# Macaca mulatta CD44 CD44 antigen [F6ZDW3]

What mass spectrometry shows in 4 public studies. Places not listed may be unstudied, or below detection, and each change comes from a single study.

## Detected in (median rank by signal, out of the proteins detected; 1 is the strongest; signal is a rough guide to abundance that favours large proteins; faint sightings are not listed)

* seminal plasma | rank 160 of 1600 (1 study)
* skin of back | rank 440 of 5300 (1 study)
* uterus | rank 420 of 4800 (1 study)
* lung | rank 510 of 6200 (1 study)
* stomach | rank 550 of 6600 (1 study)
* cerebrospinal fluid | rank 180 of 750 (1 study)
* cecum | rank 610 of 6500 (1 study)
* spleen | rank 670 of 6400 (1 study)
* aortic arch | rank 620 of 4800 (1 study)
* ileocecum | rank 660 of 5300 (1 study)
* duodenum | rank 800 of 5900 (1 study)
* fallopian tube | rank 860 of 6400 (1 study)
* facial skin | rank 650 of 3400 (1 study)
* ovary | rank 740 of 4400 (1 study)
* carotid artery | rank 770 of 4500 (1 study)
* thymus | rank 1000 of 6800 (1 study)
* femoral vein | rank 820 of 3300 (1 study)
* femoral artery | rank 860 of 3500 (1 study)
* hypothalamus | rank 1200 of 6100 (1 study)
* pancreas | rank 1200 of 5300 (1 study)
* hippocampus | rank 1500 of 5800 (1 study)
* adrenal gland | rank 1800 of 7100 (1 study)
* thyroid gland | rank 1800 of 5000 (1 study)
* kidney | rank 3000 of 5900 (1 study)

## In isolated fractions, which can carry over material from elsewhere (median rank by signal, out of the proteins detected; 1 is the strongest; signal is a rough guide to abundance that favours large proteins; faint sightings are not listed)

* amniotic fluid, depleted of abundant proteins | rank 290 of 1300 (1 study)

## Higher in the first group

* gestation day 110 vs day 85 [albumin-depleted amniotic fluid from pregnant rhesus macaques]: 1.5× (n=7)
* gestation day 135 vs day 85 [albumin-depleted amniotic fluid from pregnant rhesus macaques]: 1.5× (n=7)